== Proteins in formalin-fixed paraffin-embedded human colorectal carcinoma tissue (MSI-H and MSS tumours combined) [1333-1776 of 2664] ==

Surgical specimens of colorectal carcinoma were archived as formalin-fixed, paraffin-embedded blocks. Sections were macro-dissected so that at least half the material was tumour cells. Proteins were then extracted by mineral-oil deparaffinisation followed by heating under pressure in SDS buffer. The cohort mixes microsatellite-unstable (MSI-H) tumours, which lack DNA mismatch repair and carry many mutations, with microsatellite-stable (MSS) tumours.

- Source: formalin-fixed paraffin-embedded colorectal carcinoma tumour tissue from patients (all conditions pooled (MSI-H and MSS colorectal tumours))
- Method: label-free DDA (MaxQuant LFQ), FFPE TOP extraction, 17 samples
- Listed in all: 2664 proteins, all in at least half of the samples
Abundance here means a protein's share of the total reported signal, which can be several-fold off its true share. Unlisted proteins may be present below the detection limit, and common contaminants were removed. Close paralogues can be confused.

symbol	protein	share (ppm)	found in
IFITM3/IFITM1/IFITM2	Interferon-induced transmembrane protein 3	68	16/17
HTATIP2	Protein HTATIP2	68	17/17
ITGA1	Integrin alpha-1	68	15/17
MCM7	DNA replication licensing factor MCM7	68	16/17
MCM4	DNA replication licensing factor MCM4	67	15/17
SKP1	S-phase kinase-associated protein 1	67	17/17
LANCL1	Glutathione S-transferase LANCL1	67	17/17
UBE2M	NEDD8-conjugating enzyme Ubc12	67	17/17
C1QB	Complement C1q subcomponent subunit B	67	17/17
USP9X/USP9Y	Ubiquitin carboxyl-terminal hydrolase 9X	67	17/17
SLC25A4	ADP/ATP translocase 1	67	15/17
CRYL1	Lambda-crystallin homolog	67	17/17
CD163	Scavenger receptor cysteine-rich type 1 protein M130	67	17/17
DUSP3	Dual specificity protein phosphatase 3	67	17/17
TOR1AIP1	Torsin-1A-interacting protein 1	67	17/17
RBM3	RNA-binding protein 3	67	17/17
PAFAH1B1	Platelet-activating factor acetylhydrolase IB subunit beta	67	17/17
RO60	RNA-binding protein RO60	67	17/17
LMOD1	Leiomodin-1	67	16/17
ATP5MF	ATP synthase F(0) complex subunit f, mitochondrial	67	16/17
CPPED1	Serine/threonine-protein phosphatase CPPED1	66	17/17
SEC23B	Protein transport protein Sec23B	66	16/17
SMS	Spermine synthase	66	17/17
PDAP1	28 kDa heat- and acid-stable phosphoprotein	66	17/17
PSMD7	26S proteasome non-ATPase regulatory subunit 7	66	17/17
AK4	Adenylate kinase 4, mitochondrial	66	17/17
HMGB3	High mobility group protein B3	66	17/17
HCFC1	Host cell factor 1	66	17/17
EIF2A	Eukaryotic translation initiation factor 2A	66	17/17
PRKACA/PRKACB	cAMP-dependent protein kinase catalytic subunit alpha	66	17/17
CMAS	N-acylneuraminate cytidylyltransferase	66	17/17
EIF3H	Eukaryotic translation initiation factor 3 subunit H	66	17/17
SMC3	Structural maintenance of chromosomes protein 3	66	17/17
UFM1	Ubiquitin-fold modifier 1	65	13/17
HDHD3	Haloacid dehalogenase-like hydrolase domain-containing protein 3	65	17/17
NDUFA8	NADH dehydrogenase [ubiquinone] 1 alpha subcomplex subunit 8	65	17/17
MCAM	Cell surface glycoprotein MUC18	65	17/17
PRKRA	Interferon-inducible double-stranded RNA-dependent protein kinase activator A	65	17/17
PGRMC2	Membrane-associated progesterone receptor component 2	65	17/17
LMCD1	LIM and cysteine-rich domains protein 1	65	17/17
PNN	Pinin	65	17/17
MESD	LRP chaperone MESD	65	17/17
HACD3	Very-long-chain (3R)-3-hydroxyacyl-CoA dehydratase 3	65	16/17
GLS	Glutaminase kidney isoform, mitochondrial	65	17/17
CBR3	Carbonyl reductase [NADPH] 3	65	16/17
SEC24C	Protein transport protein Sec24C	64	17/17
MACROD1	ADP-ribose glycohydrolase MACROD1	64	17/17
FKBP11	Peptidyl-prolyl cis-trans isomerase FKBP11	64	17/17
TXNL1	Thioredoxin-like protein 1	64	17/17
BASP1	Brain acid soluble protein 1	64	17/17
RAB8A	Ras-related protein Rab-8A	64	17/17
UMPS	Uridine 5'-monophosphate synthase	64	17/17
DDX19A/DDX19B	ATP-dependent RNA helicase DDX19A	64	17/17
CPT1A	Carnitine O-palmitoyltransferase 1, liver isoform	64	17/17
PSMC3	26S proteasome regulatory subunit 6A	64	17/17
ERP29	Endoplasmic reticulum resident protein 29	63	16/17
EIF4E	Eukaryotic translation initiation factor 4E	63	17/17
RPA1	Replication protein A 70 kDa DNA-binding subunit	63	17/17
PYCR1	Pyrroline-5-carboxylate reductase 1, mitochondrial	63	17/17
RSL1D1	Ribosomal L1 domain-containing protein 1	63	17/17
PABPC4	Polyadenylate-binding protein 4	63	17/17
PITPNB	Phosphatidylinositol transfer protein beta isoform	63	17/17
MGST3	Glutathione S-transferase 3, mitochondrial	63	15/17
ADD3	Gamma-adducin	63	17/17
ACAA1	3-ketoacyl-CoA thiolase, peroxisomal	63	17/17
TBCB	Tubulin-folding cofactor B	62	17/17
STAU1	Double-stranded RNA-binding protein Staufen homolog 1	62	17/17
SMC1A	Structural maintenance of chromosomes protein 1A	62	17/17
AP1M2	AP-1 complex subunit mu-2	62	17/17
DYNC1LI2	Cytoplasmic dynein 1 light intermediate chain 2	62	17/17
NDUFV2	NADH dehydrogenase [ubiquinone] flavoprotein 2, mitochondrial	61	17/17
MCU	Calcium uniporter protein, mitochondrial	61	17/17
DNAJA1	DnaJ homolog subfamily A member 1	61	17/17
SLC4A1	Band 3 anion transport protein	61	17/17
HEBP1	Heme-binding protein 1	61	17/17
CAV1	Caveolin-1	61	15/17
CD74	HLA class II histocompatibility antigen gamma chain	61	17/17
ERGIC1	Endoplasmic reticulum-Golgi intermediate compartment protein 1	60	17/17
FKBP2	Peptidyl-prolyl cis-trans isomerase FKBP2	60	16/17
HID1	Protein HID1	60	16/17
IFI16	Gamma-interferon-inducible protein 16	60	17/17
MUC13	Mucin-13	60	16/17
AEBP1	Adipocyte enhancer-binding protein 1	60	17/17
DIAPH1	Protein diaphanous homolog 1	60	17/17
UBA6	Ubiquitin-like modifier-activating enzyme 6	60	17/17
MCTS1	Malignant T-cell-amplified sequence 1	60	17/17
BCAT2	Branched-chain-amino-acid aminotransferase, mitochondrial	60	17/17
SYNGR2	Synaptogyrin-2	60	12/17
RPS29	Small ribosomal subunit protein uS14	60	15/17
PMM2	Phosphomannomutase 2	60	17/17
PGM3	Phosphoacetylglucosamine mutase	59	17/17
PSMD4	26S proteasome non-ATPase regulatory subunit 4	59	17/17
PTGES2	Prostaglandin E synthase 2	59	17/17
DSC2	Desmocollin-2	59	12/17
NDUFS2	NADH dehydrogenase [ubiquinone] iron-sulfur protein 2, mitochondrial	59	17/17
OAS3	2'-5'-oligoadenylate synthase 3	59	17/17
GFM1	Elongation factor G, mitochondrial	59	17/17
ARF5	ADP-ribosylation factor 5	59	17/17
FDXR	NADPH:adrenodoxin oxidoreductase, mitochondrial	59	17/17
CASP7	Caspase-7	59	14/17
DPM1	Dolichol-phosphate mannosyltransferase subunit 1	59	17/17
POF1B	Protein POF1B	58	16/17
CHD4	Chromodomain-helicase-DNA-binding protein 4	58	17/17
HLA-DQB1	HLA class II histocompatibility antigen, DQ beta 1 chain	58	17/17
UBQLN1	Ubiquilin-1	58	17/17
YBX3	Y-box-binding protein 3	58	17/17
ECHDC1	Ethylmalonyl-CoA decarboxylase	58	17/17
CHMP4B	Charged multivesicular body protein 4b	58	16/17
GNAI3	Guanine nucleotide-binding protein G(i) subunit alpha-3	58	17/17
TM9SF2	Transmembrane 9 superfamily member 2	58	17/17
PCNP	PEST proteolytic signal-containing nuclear protein	58	17/17
OSBP	Oxysterol-binding protein 1	58	17/17
KANK2	KN motif and ankyrin repeat domain-containing protein 2	58	17/17
TGFB1I1	Transforming growth factor beta-1-induced transcript 1 protein	58	17/17
TPMT	Thiopurine S-methyltransferase	58	17/17
ACAD9	Complex I assembly factor ACAD9, mitochondrial	57	17/17
CTSH	Pro-cathepsin H	57	16/17
ALOX5AP	Arachidonate 5-lipoxygenase-activating protein	57	15/17
NMES1	Normal mucosa of esophagus-specific gene 1 protein	57	16/17
RAB18	Ras-related protein Rab-18	57	17/17
VPS4B	Vacuolar protein sorting-associated protein 4B	57	17/17
ACADS	Short-chain specific acyl-CoA dehydrogenase, mitochondrial	57	17/17
PAFAH1B2	Platelet-activating factor acetylhydrolase IB subunit alpha2	57	15/17
ALDH16A1	Aldehyde dehydrogenase family 16 member A1	57	17/17
NDUFA10	NADH dehydrogenase [ubiquinone] 1 alpha subcomplex subunit 10, mitochondrial	57	17/17
GLUL	Glutamine synthetase	57	17/17
CYP2S1	Cytochrome P450 2S1	57	16/17
HTATSF1	17S U2 SnRNP complex component HTATSF1	57	16/17
ADAR	Double-stranded RNA-specific adenosine deaminase	57	17/17
IST1	IST1 homolog	57	17/17
LSM6	U6 snRNA-associated Sm-like protein LSm6	56	17/17
HBG1	Hemoglobin subunit gamma-1	56	17/17
RPL22L1	Ribosomal protein eL22-like	56	14/17
DDX21	Nucleolar RNA helicase 2	56	16/17
CAVIN3	Caveolae-associated protein 3	56	17/17
PDCD10	Programmed cell death protein 10	56	16/17
TINAGL1	Tubulointerstitial nephritis antigen-like	56	17/17
FUBP3	Far upstream element-binding protein 3	56	17/17
PAXX	Protein PAXX	56	17/17
IGLV3-21/IGLV3-12	Immunoglobulin lambda variable 3-21	56	13/17
XPO7	Exportin-7	56	17/17
VAMP8	Vesicle-associated membrane protein 8	55	15/17
AGRN	Agrin	55	17/17
CSTF2/CSTF2T	Cleavage stimulation factor subunit 2	55	17/17
NCKAP1	Nck-associated protein 1	55	17/17
SEPTIN8	Septin-8	55	17/17
ACAT2	Acetyl-CoA acetyltransferase, cytosolic	55	17/17
CTBP1	C-terminal-binding protein 1	55	17/17
PLCB3	1-phosphatidylinositol 4,5-bisphosphate phosphodiesterase beta-3	55	15/17
ILVBL	2-hydroxyacyl-CoA lyase 2	55	17/17
GRN	Progranulin	55	17/17
SART3	Spliceosome associated factor 3, U4/U6 recycling protein	55	17/17
DCTN1	Dynactin subunit 1	55	16/17
EIF3M	Eukaryotic translation initiation factor 3 subunit M	55	17/17
COPS2	COP9 signalosome complex subunit 2	55	16/17
P4HA1	Prolyl 4-hydroxylase subunit alpha-1	55	17/17
LIN7C	Protein lin-7 homolog C	54	17/17
S100A16	Protein S100-A16	54	16/17
HMGCL	Hydroxymethylglutaryl-CoA lyase, mitochondrial	54	17/17
NAA15	N-alpha-acetyltransferase 15, NatA auxiliary subunit	54	17/17
CCDC6	Coiled-coil domain-containing protein 6	54	17/17
TCERG1	Transcription elongation regulator 1	54	17/17
MAPK3	Mitogen-activated protein kinase 3	54	17/17
MAGT1	Dolichyl-diphosphooligosaccharide--protein glycosyltransferase subunit MAGT1	54	17/17
STAT3	Signal transducer and activator of transcription 3	54	17/17
IL4I1	L-amino-acid oxidase	54	16/17
SLC25A12	Electrogenic aspartate/glutamate antiporter SLC25A12, mitochondrial	54	17/17
ATP13A1	Endoplasmic reticulum transmembrane helix translocase	54	17/17
ALDH3A2	Aldehyde dehydrogenase family 3 member A2	54	17/17
EPS8L3	Epidermal growth factor receptor kinase substrate 8-like protein 3	53	17/17
DKC1	H/ACA ribonucleoprotein complex subunit DKC1	53	17/17
GALM	Galactose mutarotase	53	17/17
EIF3K	Eukaryotic translation initiation factor 3 subunit K	53	17/17
CARM1	Histone-arginine methyltransferase CARM1	53	17/17
HM13	Signal peptide peptidase	53	17/17
CPSF6	Cleavage and polyadenylation specificity factor subunit 6	53	17/17
SCFD1	Sec1 family domain-containing protein 1	53	16/17
MAP2K2	Dual specificity mitogen-activated protein kinase kinase 2	53	17/17
MRPL37	Large ribosomal subunit protein mL37	53	17/17
EIF2B2	Translation initiation factor eIF2B subunit beta	53	16/17
PCOLCE	Procollagen C-endopeptidase enhancer 1	53	17/17
C5	Complement C5	53	16/17
GSTM3	Glutathione S-transferase Mu 3	53	17/17
XRN2	5'-3' exoribonuclease 2	53	17/17
MIX23	Protein MIX23	53	17/17
PACSIN2	Protein kinase C and casein kinase substrate in neurons protein 2	52	17/17
MBOAT7	Membrane-bound acylglycerophosphatidylinositol O-acyltransferase MBOAT7	52	17/17
MYBBP1A	Myb-binding protein 1A	52	17/17
BDH1	D-beta-hydroxybutyrate dehydrogenase, mitochondrial	52	16/17
HINT2	Adenosine 5'-monophosphoramidase HINT2	52	14/17
TBRG4	FAST kinase domain-containing protein 4	52	17/17
TTC38	Tetratricopeptide repeat protein 38	52	17/17
MAVS	Mitochondrial antiviral-signaling protein	52	17/17
DDX46	Probable ATP-dependent RNA helicase DDX46	52	17/17
VILL	Villin-like protein	52	15/17
NOA1	Nitric oxide-associated protein 1	52	16/17
ADRM1	Proteasomal ubiquitin receptor ADRM1	52	17/17
SNAP23	Synaptosomal-associated protein 23	52	17/17
NDUFB10	NADH dehydrogenase [ubiquinone] 1 beta subcomplex subunit 10	52	14/17
TIMM13	Mitochondrial import inner membrane translocase subunit Tim13	52	17/17
ACOT13	Acyl-coenzyme A thioesterase 13	52	15/17
LRRFIP1	Leucine-rich repeat flightless-interacting protein 1	51	17/17
PURA	Transcriptional activator protein Pur-alpha	51	17/17
RMDN3	Regulator of microtubule dynamics protein 3	51	17/17
JPT1	Jupiter microtubule associated homolog 1	51	16/17
PSMD14	26S proteasome non-ATPase regulatory subunit 14	51	17/17
ZNF207	BUB3-interacting and GLEBS motif-containing protein ZNF207	51	17/17
TIMM9	Mitochondrial import inner membrane translocase subunit Tim9	51	17/17
FUS	RNA-binding protein FUS	51	12/17
SNX6	Sorting nexin-6	51	17/17
ZC3HAV1	Zinc finger CCCH-type antiviral protein 1	51	17/17
TIMP1	Metalloproteinase inhibitor 1	51	17/17
TMED4	Transmembrane emp24 domain-containing protein 4	51	16/17
SF1	Splicing factor 1	51	17/17
PFDN6	Prefoldin subunit 6	51	17/17
IDH3B	Isocitrate dehydrogenase [NAD] subunit beta, mitochondrial	51	17/17
CYBA	Cytochrome b-245 light chain	51	15/17
SH3GL1	Endophilin-A2	51	16/17
PDCD4	Programmed cell death protein 4	51	17/17
MYO1F	Unconventional myosin-If	51	17/17
EIF2AK2	Interferon-induced, double-stranded RNA-activated protein kinase	51	17/17
UBA3	NEDD8-activating enzyme E1 catalytic subunit	50	17/17
IPO4	Importin-4	50	17/17
PPP1CA	Serine/threonine-protein phosphatase PP1-alpha catalytic subunit	50	17/17
PLP2	Proteolipid protein 2	50	17/17
CSRP2	Cysteine and glycine-rich protein 2	50	16/17
HDHD5	Haloacid dehalogenase-like hydrolase domain-containing 5	50	17/17
SMARCC2	SWI/SNF complex subunit SMARCC2	50	16/17
NIPSNAP1	Protein NipSnap homolog 1	50	17/17
GET3	ATPase GET3	50	17/17
CRAT	Carnitine O-acetyltransferase	50	17/17
FXR1	RNA-binding protein FXR1	50	17/17
SLC25A22/SLC25A18	Mitochondrial glutamate carrier 1	50	16/17
NDUFS5	NADH dehydrogenase [ubiquinone] iron-sulfur protein 5	50	17/17
DAZAP1	DAZ-associated protein 1	50	17/17
LXN	Latexin	50	17/17
TRA2B	Transformer-2 protein homolog beta	50	15/17
IRF2BP2	Interferon regulatory factor 2-binding protein 2	50	17/17
SNX12	Sorting nexin-12	50	17/17
CTSA	Lysosomal protective protein	50	17/17
GMPS	GMP synthase [glutamine-hydrolyzing]	50	17/17
INF2	Inverted formin-2	50	17/17
CHDH	Choline dehydrogenase, mitochondrial	50	16/17
PTPN1	Tyrosine-protein phosphatase non-receptor type 1	49	17/17
ATXN2L	Ataxin-2-like protein	49	17/17
MAOB	Amine oxidase [flavin-containing] B	49	17/17
HLA-C	HLA class I histocompatibility antigen, C alpha chain	49	16/17
CLDN3	Claudin-3	49	13/17
NDUFA2	NADH dehydrogenase [ubiquinone] 1 alpha subcomplex subunit 2	49	15/17
ALDH4A1	Delta-1-pyrroline-5-carboxylate dehydrogenase, mitochondrial	49	17/17
PTPA	Serine/threonine-protein phosphatase 2A activator	49	17/17
CTPS1	CTP synthase 1	49	17/17
TCOF1	Treacle protein	49	17/17
SPCS3	Signal peptidase complex subunit 3	48	16/17
SLC25A10	Mitochondrial dicarboxylate carrier	48	16/17
EIF5B	Eukaryotic translation initiation factor 5B	48	17/17
PRPF6	Pre-mRNA-processing factor 6	48	17/17
RAP2C/RAP2A	Ras-related protein Rap-2c	48	17/17
CDV3	Protein CDV3 homolog	48	17/17
PSMF1	Proteasome inhibitor PI31 subunit	48	16/17
NUDT5	ADP-sugar pyrophosphatase	48	17/17
RNASET2	Ribonuclease T2	48	10/17
DBN1	Drebrin	48	17/17
BZW1	eIF5-mimic protein 2	48	17/17
CRIP2	Cysteine-rich protein 2	48	17/17
ARPC5L	Actin-related protein 2/3 complex subunit 5-like protein	48	17/17
CARS1	Cysteine--tRNA ligase, cytoplasmic	48	14/17
BRK1	Protein BRICK1	48	17/17
HSDL2	Hydroxysteroid dehydrogenase-like protein 2	48	16/17
ADSS2	Adenylosuccinate synthetase isozyme 2	48	16/17
COPE	Coatomer subunit epsilon	48	17/17
PUS1	Pseudouridylate synthase 1 homolog	48	17/17
C1QC	Complement C1q subcomponent subunit C	48	17/17
PCYOX1	Prenylcysteine oxidase 1	47	17/17
HDAC1/HDAC2	Histone deacetylase 1	47	17/17
TBC1D4	TBC1 domain family member 4	47	14/17
PLAA	Phospholipase A-2-activating protein	47	17/17
FEN1	Flap endonuclease 1	47	15/17
H2BC1	Histone H2B type 1-A	47	13/17
SNX9	Sorting nexin-9	47	17/17
AP2S1	AP-2 complex subunit sigma	47	17/17
GPX3	Glutathione peroxidase 3	46	17/17
ICAM1	Intercellular adhesion molecule 1	46	17/17
TTN	Titin	46	11/17
METAP2	Methionine aminopeptidase 2	46	17/17
ATP1B3	Sodium/potassium-transporting ATPase subunit beta-3	46	17/17
LACTB2	Endoribonuclease LACTB2	46	16/17
TIMM8A	Mitochondrial import inner membrane translocase subunit Tim8 A	46	16/17
OXCT1	Succinyl-CoA:3-ketoacid coenzyme A transferase 1, mitochondrial	46	17/17
PEA15	Astrocytic phosphoprotein PEA-15	46	16/17
LTBP2	Latent-transforming growth factor beta-binding protein 2	46	16/17
C1S	Complement C1s subcomponent	46	17/17
SNRPE	Small nuclear ribonucleoprotein E	46	13/17
MICOS10	MICOS complex subunit MIC10	46	11/17
GOLM1	Golgi membrane protein 1	46	16/17
CLUH	Clustered mitochondria protein homolog	46	17/17
TJP2	Tight junction protein 2	46	16/17
CISD2	CDGSH iron-sulfur domain-containing protein 2	46	16/17
DARS2	Aspartate--tRNA ligase, mitochondrial	46	17/17
CLINT1	Clathrin interactor 1	46	17/17
ARRB1	Beta-arrestin-1	46	17/17
TRIR	Telomerase RNA component interacting RNase	45	17/17
CSNK2A3/CSNK2A1	Casein kinase II subunit alpha 3	45	16/17
PADI4	Protein-arginine deiminase type-4	45	15/17
AP3D1	AP-3 complex subunit delta-1	45	17/17
GPS1	COP9 signalosome complex subunit 1	45	15/17
PPM1G	Protein phosphatase 1G	45	17/17
ATP6V0D1	V-type proton ATPase subunit d 1	45	14/17
STX12	Syntaxin-12	45	17/17
RALB	Ras-related protein Ral-B	45	17/17
DMBT1	Scavenger receptor cysteine-rich domain-containing protein DMBT1	45	11/17
KHDRBS1	KH domain-containing, RNA-binding, signal transduction-associated protein 1	45	16/17
MRPL19	Large ribosomal subunit protein bL19m	45	17/17
MTHFD1L	Monofunctional C1-tetrahydrofolate synthase, mitochondrial	45	16/17
MCM5	DNA replication licensing factor MCM5	45	15/17
ARHGEF1	Rho guanine nucleotide exchange factor 1	45	17/17
CDK5RAP3	CDK5 regulatory subunit-associated protein 3	45	17/17
ARL6IP1	ADP-ribosylation factor-like protein 6-interacting protein 1	45	14/17
HMGN1	Non-histone chromosomal protein HMG-14	45	17/17
RPE	Ribulose-phosphate 3-epimerase	45	17/17
DNPH1	5-hydroxymethyl-dUMP N-hydrolase	45	15/17
LEMD2	LEM domain-containing protein 2	44	17/17
CRK	Adapter molecule crk	44	16/17
EPS8L2	Epidermal growth factor receptor kinase substrate 8-like protein 2	44	17/17
OSTF1	Osteoclast-stimulating factor 1	44	17/17
IGF2R	Cation-independent mannose-6-phosphate receptor	44	17/17
PSMB5	Proteasome subunit beta type-5	44	17/17
TUBB6	Tubulin beta-6 chain	44	17/17
ATP6V1H	V-type proton ATPase subunit H	44	17/17
HNRNPAB	Heterogeneous nuclear ribonucleoprotein A/B	44	17/17
SULT1A1/SULT1A2	Sulfotransferase 1A1	44	17/17
MAP1S	Microtubule-associated protein 1S	44	17/17
CCAR1	Cell division cycle and apoptosis regulator protein 1	44	17/17
SF3B5	Splicing factor 3B subunit 5	43	17/17
SRSF10/SRSF12	Serine/arginine-rich splicing factor 10	43	16/17
ESYT2	Extended synaptotagmin-2	43	17/17
ACSL3	Fatty acid CoA ligase Acsl3	43	17/17
HLA-DPA1	HLA class II histocompatibility antigen, DP alpha 1 chain	43	16/17
IPO9	Importin-9	43	16/17
DCPS	m7GpppX diphosphatase	43	17/17
AP2A2	AP-2 complex subunit alpha-2	43	17/17
EFEMP2	EGF-containing fibulin-like extracellular matrix protein 2	43	17/17
FAHD1	Oxaloacetate tautomerase FAHD1, mitochondrial	43	14/17
FUCA1	Tissue alpha-L-fucosidase	43	17/17
LTBP4	Latent-transforming growth factor beta-binding protein 4	43	15/17
PPCS	Phosphopantothenate--cysteine ligase	43	17/17
PSAT1	Phosphoserine aminotransferase	43	16/17
PLD3	5'-3' exonuclease PLD3	42	16/17
DYNLRB1/DYNLRB2	Dynein light chain roadblock-type 1	42	13/17
TFF3	Trefoil factor 3	42	16/17
ABCD3	ATP-binding cassette sub-family D member 3	42	17/17
VWF	von Willebrand factor	42	17/17
ACSS2	Acetyl-coenzyme A synthetase, cytoplasmic	42	15/17
COASY	Bifunctional coenzyme A synthase	42	16/17
PRKAG1	5'-AMP-activated protein kinase subunit gamma-1	42	17/17
TUBB2A	Tubulin beta-2A chain	42	14/17
GPD1L	Glycerol-3-phosphate dehydrogenase 1-like protein	42	17/17
ARFGAP2	ADP-ribosylation factor GTPase-activating protein 2	42	17/17
AIMP2	Aminoacyl tRNA synthase complex-interacting multifunctional protein 2	42	17/17
PFKM	ATP-dependent 6-phosphofructokinase, muscle type	42	16/17
NOMO1/NOMO3/NOMO2	BOS complex subunit NOMO1	42	16/17
PTMS	Parathymosin	42	13/17
PXN	Paxillin	41	17/17
SF3A2	Splicing factor 3A subunit 2	41	17/17
PAK2	Serine/threonine-protein kinase PAK 2	41	17/17
MAP2K1	Dual specificity mitogen-activated protein kinase kinase 1	41	17/17
PPP2R2A	Serine/threonine-protein phosphatase 2A 55 kDa regulatory subunit B alpha isoform	41	16/17
FARSA	Phenylalanine--tRNA ligase alpha subunit	41	17/17
ACBD3	Golgi resident protein GCP60	41	17/17
MYH10	Myosin-10	41	17/17
SYK	Tyrosine-protein kinase SYK	41	17/17
SLMAP	Sarcolemmal membrane-associated protein	41	17/17
CZIB	CXXC motif containing zinc binding protein	41	17/17
YKT6	Synaptobrevin homolog YKT6	41	17/17
TFAM	Transcription factor A, mitochondrial	41	17/17
SRC	Proto-oncogene tyrosine-protein kinase Src	41	17/17
RHEB	GTP-binding protein Rheb	41	17/17
ATP2B4	Plasma membrane calcium-transporting ATPase 4	41	17/17
MYO1B	Unconventional myosin-Ib	40	17/17
EWSR1	RNA-binding protein EWS	40	17/17
RETN	Resistin	40	15/17
TRMT10C	tRNA methyltransferase 10 homolog C	40	15/17
UNC45A	Protein unc-45 homolog A	40	17/17
PPT1	Palmitoyl-protein thioesterase 1	40	17/17
THBS2	Thrombospondin-2	40	16/17
RBM4/RBM4B	RNA-binding protein 4	40	17/17
RBBP7	Histone-binding protein RBBP7	40	17/17
FLOT1	Flotillin-1	40	17/17
APOC1	Apolipoprotein C-I	40	17/17
NCLN	BOS complex subunit NCLN	40	17/17
KLC4	Kinesin light chain 4	40	17/17
MRPL20	Large ribosomal subunit protein bL20m	40	16/17
HEBP2	Heme-binding protein 2	40	16/17
CARHSP1	Calcium-regulated heat-stable protein 1	39	16/17
NOP58	Nucleolar protein 58	39	17/17
SEC62	Translocation protein SEC62	39	13/17
MT1X/MT2A/MT1G/…	Metallothionein-1X	39	16/17
YTHDF3	YTH domain-containing family protein 3	39	16/17
RAB27A	Ras-related protein Rab-27A	39	14/17
PLBD1	Phospholipase B-like 1	39	15/17
BCLAF1	Bcl-2-associated transcription factor 1	39	16/17
EPS8	Epidermal growth factor receptor kinase substrate 8	39	17/17
PFKFB2	6-phosphofructo-2-kinase/fructose-2,6-bisphosphatase 2	39	16/17
ITGAV	Integrin alpha-V	39	17/17
GMPPA	Mannose-1-phosphate guanylyltransferase regulatory subunit alpha	39	17/17
PFDN5	Prefoldin subunit 5	39	17/17
ASPN	Asporin	39	12/17
HSP90AB2P	Putative heat shock protein HSP 90-beta 2	39	9/17
MAP1B	Microtubule-associated protein 1B	39	16/17
AGR3	Anterior gradient protein 3	39	12/17
MRPS7	Small ribosomal subunit protein uS7m	39	17/17
RAB5A	Ras-related protein Rab-5A	39	14/17
MRPS2	Small ribosomal subunit protein uS2m	39	17/17
UCHL1	Ubiquitin carboxyl-terminal hydrolase isozyme L1	39	17/17
IDH3G	Isocitrate dehydrogenase [NAD] subunit gamma, mitochondrial	39	17/17
MRPL43	Large ribosomal subunit protein mL43	39	17/17
RBM47	RNA-binding protein 47	38	16/17
REEP5	Receptor expression-enhancing protein 5	38	15/17
RAB3D	Ras-related protein Rab-3D	38	17/17
GGCT	Gamma-glutamylcyclotransferase	38	15/17
NCEH1	Neutral cholesterol ester hydrolase 1	38	17/17
NCF1/NCF1B/NCF1C	Neutrophil cytosol factor 1	38	16/17
MRPS23	Small ribosomal subunit protein mS23	38	16/17
F11R	Junctional adhesion molecule A	38	17/17
RANBP2	E3 SUMO-protein ligase RanBP2	38	17/17
ACSL1	Long-chain-fatty-acid--CoA ligase 1	38	13/17
FIS1	Mitochondrial fission 1 protein	38	16/17
GNPDA1	Glucosamine-6-phosphate deaminase 1	38	17/17
NDUFS4	NADH dehydrogenase [ubiquinone] iron-sulfur protein 4, mitochondrial	38	17/17
PSIP1	PC4 and SFRS1-interacting protein	38	17/17
TOMM40	Mitochondrial import receptor subunit TOM40 homolog	38	17/17
TIMM50	Mitochondrial import inner membrane translocase subunit TIM50	38	17/17
TJP1	Tight junction protein 1	38	17/17
TIMM44	Mitochondrial import inner membrane translocase subunit TIM44	37	17/17
SYPL1	Synaptophysin-like protein 1	37	11/17
ELOC	Elongin-C	37	17/17
RECQL	ATP-dependent DNA helicase Q1	37	12/17
NIPSNAP2	Protein NipSnap homolog 2	37	16/17
DHCR7	7-dehydrocholesterol reductase	37	16/17
CPOX	Oxygen-dependent coproporphyrinogen-III oxidase, mitochondrial	37	15/17
SEC11A	Signal peptidase complex catalytic subunit SEC11A	37	17/17
IREB2	Iron-responsive element-binding protein 2	37	9/17
SNX5	Sorting nexin-5	37	17/17
HNMT	Histamine N-methyltransferase	37	17/17